## Proteins of the fish pathogen Aliivibrio salmonicida LFI1238 grown on beta-chitin [1-363 of 1091]

Aliivibrio salmonicida causes cold water vibriosis in farmed fish, and its genome carries a family 18 chitinase and two chitin-active lytic polysaccharide monooxygenases alongside many decayed genes. The strain was grown in minimal medium with insoluble beta-chitin as the carbon source and harvested in mid-exponential phase. Culture supernatant, cell pellet and protein bound to the chitin were collected, and these fractions are combined here.

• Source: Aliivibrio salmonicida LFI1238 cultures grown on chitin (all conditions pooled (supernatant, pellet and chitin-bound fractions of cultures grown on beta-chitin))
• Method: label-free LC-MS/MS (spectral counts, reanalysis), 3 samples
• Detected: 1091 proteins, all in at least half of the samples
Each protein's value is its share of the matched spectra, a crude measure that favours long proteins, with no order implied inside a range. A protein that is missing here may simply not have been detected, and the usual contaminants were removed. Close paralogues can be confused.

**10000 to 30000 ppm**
Symbol,Name
dnaK,Chaperone protein DnaK
tuf,Elongation factor Tu
VSAL_I2192,Exported protein

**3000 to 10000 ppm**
Gene,Description
aceE,Pyruvate dehydrogenase E1 component
acnB,Aconitate hydratase B
aladh,Alanine dehydrogenase
aotJ,Arginine/ornithine periplasmic binding protein-dependent transporter
argG,Argininosuccinate synthase
aroF,Phospho-2-dehydro-3-deoxyheptonate aldolase
asnB,asparagine synthase (glutamine-hydrolyzing)
asnS,Asparagine--tRNA ligase
atpA,ATP synthase subunit alpha
atpD,ATP synthase subunit beta
carB,Carbamoyl phosphate synthase large chain
dsbA,Thiol:disulfide interchange protein
eno,Enolase
fabA,3-hydroxydecanoyl-[acyl-carrier-protein] dehydratase
fabB,3-oxoacyl-[acyl-carrier-protein] synthase 1
fabV,Enoyl-[acyl-carrier-protein] reductase [NADH]
fbaA,Fructose-bisphosphate aldolase
fbpA,"Iron(III) ABC transporter, periplasmic iron-compound-binding protein"
fklB,Peptidyl-prolyl cis-trans isomerase
fkpA,Peptidyl-prolyl cis-trans isomerase
glnA,Glutamine synthetase
glyA,Serine hydroxymethyltransferase
gpmI,"2,3-bisphosphoglycerate-independent phosphoglycerate mutase"
groL1,Chaperonin GroEL
gyrA,DNA gyrase subunit A
hisG,ATP phosphoribosyltransferase
icd,Isocitrate dehydrogenase
leuB,3-isopropylmalate dehydrogenase
lpdA,Dihydrolipoyl dehydrogenase
lysS,Lysine--tRNA ligase
maeA,NAD-dependent malic enzyme
mdh,Malate dehydrogenase
ompU,Major outer membrane protein OmpU
oppA,Oligopeptide transport system permease protein B
pckA,Phosphoenolpyruvate carboxykinase (ATP)
pgi,Glucose-6-phosphate isomerase
pgk,Phosphoglycerate kinase
pheT,Phenylalanine--tRNA ligase beta subunit
pnp,Polyribonucleotide nucleotidyltransferase
purA,Adenylosuccinate synthetase
purB,Adenylosuccinate lyase
purH,Bifunctional purine biosynthesis protein PurH
rplA,Large ribosomal subunit protein uL1
rplE,Large ribosomal subunit protein uL5
rpoA,DNA-directed RNA polymerase subunit alpha
rpoB,DNA-directed RNA polymerase subunit beta
rpoC,DNA-directed RNA polymerase subunit beta'
rpsA,30S ribosomal protein S1
rpsB,Small ribosomal subunit protein uS2
rpsG,Small ribosomal subunit protein uS7
serS,Serine--tRNA ligase
sodB,Superoxide dismutase
sucC,Succinate--CoA ligase [ADP-forming] subunit beta
sucD,Succinate--CoA ligase
tal,Transaldolase
tig,Trigger factor
VSAL_I0137,TonB-dependent iron-siderophore receptor
VSAL_I0165,Putative outer membrane protein
VSAL_I0823,Periplasmic chaperone PpiD
VSAL_I1132,Outer membrane protein
VSAL_I1922,"Exported protein, putative phage protein"
VSAL_I2441,Thioredoxin peroxidase
VSAL_II0170,Methyl-accepting chemotaxis protein
VSAL_II0252,Extracellular protein

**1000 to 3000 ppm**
Symbol,Name
aapJ,General L-amino acid-binding periplasmic protein
accA,Acetyl-coenzyme A carboxylase carboxyl transferase subunit alpha
accC,Biotin carboxylase
accD,Acetyl-coenzyme A carboxylase carboxyl transferase subunit beta
acs,Acetyl-coenzyme A synthetase
adk,Adenylate kinase
alaS,Alanine--tRNA ligase
argC,N-acetyl-gamma-glutamyl-phosphate reductase
argI,Ornithine carbamoyltransferase
argS,Arginine--tRNA ligase
aroC,Chorismate synthase
aroG,Phospho-2-dehydro-3-deoxyheptonate aldolase
aroK,Shikimate kinase
asd,Aspartate-semialdehyde dehydrogenase
aspC,Aminotransferase
aspS,Aspartate--tRNA ligase
astB,N-succinylarginine dihydrolase
atpF,ATP synthase subunit b
atpG,ATP synthase gamma chain
bcp,thioredoxin-dependent peroxiredoxin
bioA,Adenosylmethionine-8-amino-7-oxononanoate aminotransferase
bipA,Large ribosomal subunit assembly factor BipA
carA,Carbamoyl phosphate synthase small chain
catA,Catalase
cheA,Chemotaxis protein CheA
cheY,Chemotaxis protein CheY-3
cpdB,"2',3'-cyclic-nucleotide 2'-phosphodiesterase/3'-nucleotidase"
crp,Cyclic AMP receptor protein
crr,PTS system glucose-specific EIIA component
cspV,Cold shock protein
cysS,Cysteine--tRNA ligase
dapA,4-hydroxy-tetrahydrodipicolinate synthase
dapB,4-hydroxy-tetrahydrodipicolinate reductase
dapD,"2,3,4,5-tetrahydropyridine-2,6-dicarboxylate N-succinyltransferase"
deaD,ATP-dependent RNA helicase DeaD
fabD,Malonyl CoA-acyl carrier protein transacylase
fabG,3-oxoacyl-[acyl-carrier-protein] reductase
fabH,Beta-ketoacyl-[acyl-carrier-protein] synthase III
fadB,Fatty acid oxidation complex subunit alpha
fbp,"Fructose-1,6-bisphosphatase class 1"
fixO,Mono-heme cytochrome c
frr,Ribosome-recycling factor
ftnA,Ferritin
ftsZ,Cell division protein FtsZ
gadB,Glutamate decarboxylase
gbpA,GlcNAc-binding protein A
gcvP,Glycine dehydrogenase (decarboxylating)
glgC,Glucose-1-phosphate adenylyltransferase
glmM,Phosphoglucosamine mutase
glmS,Glutamine--fructose-6-phosphate aminotransferase [isomerizing]
glpK,Glycerol kinase
gltA,Citrate synthase
gltB,Glutamate synthase
gltX,Glutamate--tRNA ligase
gly,L-allo-threonine aldolase
glyS,Glycine--tRNA ligase beta subunit
gnd,"6-phosphogluconate dehydrogenase, decarboxylating"
gor,Glutathione reductase
grpE,Protein GrpE
gshA,Glutamate--cysteine ligase
gshB,Glutathione synthetase
guaA,GMP synthase [glutamine-hydrolyzing]
guaB,Inosine-5'-monophosphate dehydrogenase
hemB,Delta-aminolevulinic acid dehydratase
hemC,Porphobilinogen deaminase
hemE,Uroporphyrinogen decarboxylase
hflB,ATP-dependent zinc metalloprotease FtsH
hfq,RNA-binding protein Hfq
hisA,1-(5-phosphoribosyl)-5-[(5-phosphoribosylamino)methylideneamino] imidazole-4-carboxamide isomerase
hisB,Histidine biosynthesis bifunctional protein HisB
hisC,Histidinol-phosphate aminotransferase
hisD,Histidinol dehydrogenase
hldD,ADP-L-glycero-D-manno-heptose-6-epimerase
hslU,ATP-dependent protease ATPase subunit HslU
htpG,Chaperone protein HtpG
hupB,DNA-binding protein HU-beta
ihfA,Integration host factor subunit alpha
ihfB,Integration host factor subunit beta
ileS,Isoleucine--tRNA ligase
infB,Translation initiation factor IF-2
infC,Translation initiation factor IF-3
iscS,Cysteine desulfurase IscS
kbl,2-amino-3-ketobutyrate coenzyme A ligase
leuC,3-isopropylmalate dehydratase large subunit
leuS,Leucine--tRNA ligase
lon,Lon protease
luxT,HTH-type transcriptional regulator LuxT
lysA,Diaminopimelate decarboxylase
map,Methionine aminopeptidase
metB,Cystathionine gamma-synthase (O-succinylhomoserin (Thiol)-lyase)
metG,Methionine--tRNA ligase
metQ,Lipoprotein
mreB,Cell shape-determining protein MreB
msrA,Multifunctional fusion protein
nagK,N-acetyl-D-glucosamine kinase
neuB,Sialic acid synthase NeuB
nlpI,Lipoprotein NlpI
nqrA,Na(+)-translocating NADH-quinone reductase subunit A
nqrF,Na(+)-translocating NADH-quinone reductase subunit F
nusA,Transcription termination/antitermination protein NusA
nutA,5'-nucleotidase
pal,Peptidoglycan-associated lipoprotein
pepA,Probable cytosol aminopeptidase
pepB,Peptidase B (Aminopeptidase B)
pflB,Formate acetyltransferase
pgm,Phosphoglucomutase
pheS,Phenylalanine--tRNA ligase alpha subunit
pmbA,Protein PmbA (Protein TldE)
ppaC,inorganic diphosphatase
ppiB,Peptidyl-prolyl cis-trans isomerase
prc,Tail-specific protease
prlC,oligopeptidase A
proA,Gamma-glutamyl phosphate reductase
proQ,RNA chaperone ProQ
proS,Proline--tRNA ligase
prs,Ribose-phosphate pyrophosphokinase
pta,Phosphate acetyltransferase
ptsI,Phosphoenolpyruvate-protein phosphotransferase
purD,Phosphoribosylamine--glycine ligase
purE,N5-carboxyaminoimidazole ribonucleotide mutase
purL,Phosphoribosylformylglycinamidine synthase
pykA,Pyruvate kinase
pykF,Pyruvate kinase
pyrC,Dihydroorotase
pyrH,Uridylate kinase
raiA,Ribosome-associated inhibitor A
rbsB,Autoinducer 2-binding periplasmic protein LuxP
recA,Protein RecA
rho,Transcription termination factor Rho
ribBA,"3,4-dihydroxy-2-butanone 4-phosphate synthase"
ribH,"6,7-dimethyl-8-ribityllumazine synthase"
rmlB,"dTDP-glucose 4,6-dehydratase"
rne,Ribonuclease E
rpiA,Ribose-5-phosphate isomerase A
rplB,Large ribosomal subunit protein uL2
rplD,Large ribosomal subunit protein uL4
rplF,Large ribosomal subunit protein uL6
rplI,Large ribosomal subunit protein bL9
rplJ,Large ribosomal subunit protein uL10
rplK,Large ribosomal subunit protein uL11
rplL,Large ribosomal subunit protein bL12
rplM,Large ribosomal subunit protein uL13
rplN,Large ribosomal subunit protein uL14
rplP,Large ribosomal subunit protein uL16
rplQ,Large ribosomal subunit protein bL17
rplS,Large ribosomal subunit protein bL19
rplT,Large ribosomal subunit protein bL20
rplV,Large ribosomal subunit protein uL22
rplX,Large ribosomal subunit protein uL24
rpoD,RNA polymerase sigma factor RpoD
rpsC,Small ribosomal subunit protein uS3
rpsD,Small ribosomal subunit protein uS4
rpsE,Small ribosomal subunit protein uS5
rpsF,Small ribosomal subunit protein bS6
rpsI,Small ribosomal subunit protein uS9
rpsJ,Small ribosomal subunit protein uS10
rpsM,Small ribosomal subunit protein uS13
rpsP,Small ribosomal subunit protein bS16
rpsS,Small ribosomal subunit protein uS19
rpsT,Small ribosomal subunit protein bS20
sdhA,Succinate dehydrogenase flavoprotein subunit
sdhB,Succinate dehydrogenase iron-sulfur subunit
secA,Protein translocase subunit SecA
slyD,Peptidyl-prolyl cis-trans isomerase
ssb,Single-stranded DNA-binding protein
sspA,Stringent starvation protein A
sucA,2-oxoglutarate dehydrogenase E1 component
sucB,Dihydrolipoyllysine-residue succinyltransferase component of 2-oxoglutarate dehydrogenase complex
thiC,Phosphomethylpyrimidine synthase
tktA,Transketolase
tldD,Protein TldD
tolC,Outer membrane protein TolC
topA,DNA topoisomerase 1
torA,Trimethylamine-N-oxide reductase
tpiA,Triosephosphate isomerase
trpA,Tryptophan synthase alpha chain
trpB,Tryptophan synthase beta chain
trpE,Anthranilate synthase component 1
tsf,Elongation factor Ts
tyrA,T-protein
upp,Uracil phosphoribosyltransferase
valS,Valine--tRNA ligase
VSAL_I0171,DegT/DnrJ/EryC1/StrS aminotransferase
VSAL_I0277,Periplasmic protein involved in polysaccharide export
VSAL_I0356,Exported protein
VSAL_I0430,Exported protein
VSAL_I0445,Aminotransferase class-V
VSAL_I0639,"Oxaloacetate decarboxylase 2, subunit alpha"
VSAL_I1094,Iron-containing alcohol dehydrogenase
VSAL_I1229,Immunogenic protein
VSAL_I1298,Penicillin-binding protein activator LpoB
VSAL_I1347,Fumarate hydratase class I
VSAL_I1622,Cell wall lytic enzyme
VSAL_I1636,Methyl-accepting chemotaxis protein
VSAL_I1728,Nucleotide-binding protein VSAL_I1728
VSAL_I1766,DUF3581 domain-containing protein
VSAL_I1786,Iron-regulated protein
VSAL_I1800,Metal-dependent carboxypeptidase
VSAL_I2039,Exported protein
VSAL_I2040,Lipoprotein
VSAL_I2145,DNA-binding protein
VSAL_I2418,Chaperone protein skp
VSAL_I2667,peptidase Do
VSAL_II0019,Outer membrane efflux protein
VSAL_II0078,Aminotransferase
VSAL_II0079,Zinc carboxypeptidase
VSAL_II0280,Protein QmcA
VSAL_II0361,Exported protein
VSAL_II0445,Bacterial extracellular solute-binding protein
VSAL_II0462,Cytochrome c
VSAL_II0489,Exported protein
VSAL_II0589,DUF3010 domain-containing protein
VSAL_II0788,Lipoprotein
VSAL_II0789,Amino acid biosynthesis aminotransferase
VSAL_II0821,Exported protein
VSAL_II0823,"PTS system, lactose/cellobiose specific IIB subunit"
VSAL_II0825,"Phosphotransferase enzyme II, A component"
VSAL_II0846,Acetyltransferase
VSAL_II0968,Exported protein
VSAL_II1003,tRNA-binding protein
zwf,Glucose-6-phosphate 1-dehydrogenase

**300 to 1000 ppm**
Gene name,Description
accB,Biotin carboxyl carrier protein of acetyl-CoA carboxylase
adhE,Aldehyde-alcohol dehydrogenase
cheZ,Protein phosphatase CheZ
clpP,ATP-dependent Clp protease proteolytic subunit
dacA,serine-type D-Ala-D-Ala carboxypeptidase
dksA,RNA polymerase-binding transcription factor DksA
dsbC,Thiol:disulfide interchange protein
fabF,3-oxoacyl-[acyl-carrier-protein] synthase 2
folE,GTP cyclohydrolase 1
ftsY,Signal recognition particle receptor FtsY
fur,Ferric uptake regulation protein
fusA,Elongation factor G
galU,UTP--glucose-1-phosphate uridylyltransferase
glmU,Bifunctional protein GlmU
glpQ,glycerophosphodiester phosphodiesterase
gmhA,Phosphoheptose isomerase
gpt,Xanthine-guanine phosphoribosyltransferase
greA,Transcription elongation factor GreA
hflC,Protein HflC
hflK,Protein HflK
hutH,Histidine ammonia-lyase
kdsA,2-dehydro-3-deoxyphosphooctonate aldolase
kdsC,3-deoxy-D-manno-octulosonate 8-phosphate phosphatase KdsC
leuO,Probable HTH-type transcriptional regulator LeuO
maeB,NADP-dependent malic enzyme
malP,"Alpha-1,4 glucan phosphorylase"
metK,S-adenosylmethionine synthase
mgsA,Methylglyoxal synthase
murA,UDP-N-acetylglucosamine 1-carboxyvinyltransferase
nagB,Glucosamine-6-phosphate deaminase
nrdA,Ribonucleoside-diphosphate reductase
nusB,Transcription antitermination protein NusB
nusG,Transcription termination/antitermination protein NusG
ptsH,Phosphocarrier protein HPr
purC,Phosphoribosylaminoimidazole-succinocarboxamide synthase
purM,Phosphoribosylformylglycinamidine cyclo-ligase
pyrE,Orotate phosphoribosyltransferase
rdgC,Recombination-associated protein RdgC
rhlB,ATP-dependent RNA helicase RhlB
rlmB,23S rRNA (guanosine-2'-O-)-methyltransferase RlmB
rotA,Peptidyl-prolyl cis-trans isomerase
rplC,Large ribosomal subunit protein uL3
rpmA,Large ribosomal subunit protein bL27
rpsK,Small ribosomal subunit protein uS11
rpsR,Small ribosomal subunit protein bS18
secB,Protein-export protein SecB
serA,D-3-phosphoglycerate dehydrogenase
surA,Chaperone SurA
tdh,L-threonine 3-dehydrogenase
tgt,Queuine tRNA-ribosyltransferase
thrS,Threonine--tRNA ligase
trxB,Thioredoxin reductase
VSAL_I0008,"Amino acid ABC transporter,substrate-binding protein"
VSAL_I0090,"Multidrug transporter, HlyD family"
VSAL_I0172,Polysaccharide biosynthesis protein
VSAL_I0373,Exported protein
VSAL_I0508,Toluene tolerance protein Ttg2
VSAL_I0642,"Exported pepdidase, putative zinc protease"
VSAL_I0718,Iron-sulfur cluster assembly scaffold protein IscU
VSAL_I0804,Thioredoxin
VSAL_I1059,Nucleoid-associated protein VSAL_I1059
VSAL_I1160,NAD-or NADP-dependent oxidoreductase
VSAL_I1284,DNA-binding protein
VSAL_I1566,Cbb3-type cytochrome c oxidase subunit
VSAL_I1726,PEP-utilising enzyme
VSAL_I1859,Glutaredoxin
VSAL_I1921,"Membrane protein, putative phage protein"
VSAL_I2229,Outer membrane assembly protein
VSAL_I2269,Outer membrane protein transport protein
VSAL_I2545,Exported protein
VSAL_I2662,Ubiquinol-cytochrome c reductase iron-sulfur subunit
VSAL_II0337,Glycerophosphoryl diester phosphodiesterase
VSAL_II0370,Lipoprotein
VSAL_II0467,Aldo/keto reductase
VSAL_II0614,Cold shock-like protein

The most abundant proteins are typical of a growing bacterium: elongation factor Tu, the chaperones DnaK, GroEL and trigger factor, RNA polymerase subunits, and enzymes of glycolysis, gluconeogenesis and the citric acid cycle such as enolase, phosphoenolpyruvate carboxykinase, malate dehydrogenase and isocitrate dehydrogenase. Several exported and outer membrane proteins, including OmpU, also rank high, as expected when secreted and substrate-bound material is pooled with the cells. Because the fractions are mixed, the list reflects the combined material rather than intact cells alone.